NT5DC1 5'-nucleotidase domain containing 1 in Sus scrofa

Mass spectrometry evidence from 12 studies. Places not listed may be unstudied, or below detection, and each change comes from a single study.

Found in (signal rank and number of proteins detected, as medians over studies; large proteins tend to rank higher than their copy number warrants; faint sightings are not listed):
pancreatic ductal organoids — rank 980 of 8300 (1 study)
cecum — rank 760 of 3500 (1 study)
proximal colon — rank 920 of 3500 (1 study)
distal colon — rank 910 of 3200 (1 study)
stomach pylorus — rank 890 of 3000 (1 study)
stomach fundus — rank 1100 of 2400 (1 study)
ileum — rank 1300 of 3300 (1 study)
skeletal muscle — rank 1300 of 3000 (1 study)
jejunum — rank 1400 of 3500 (1 study)
fermented sausage (Sus scrofa with Lactococcus lactis) — rank 1100 of 1900 (1 study)
cerebral cortex — rank 1800 of 4600 (1 study)
duodenum — rank 1600 of 3500 (1 study)
pancreas — rank 2200 of 6500 (2 studies, 2000 to 2500)
pituitary gland — rank 2600 of 6400 (1 study)
kidney — rank 2000 of 3300 (1 study)
longissimus dorsi muscle — rank 2700 of 5100 (1 study)
anterior pituitary cells — rank 3100 of 6400 (1 study)
caudate nucleus — rank 3200 of 5100 (1 study)
lung — rank 4100 of 6100 (1 study)

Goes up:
6 months vs 0 months old, large-body Lijiang pigs — longissimus dorsi muscle of large-body Lijiang pigs — 3× (n=3)
6 months vs 0 months old, small-body Lijiang pigs — longissimus dorsi muscle of small-body Lijiang pigs — 2.4× (n=3)

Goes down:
Duchenne muscular dystrophy model (DMD exon 52 deletion) vs wild type — skeletal muscle (tibialis cranialis) of 3.5-month-old pigs — 2.1× (n=3)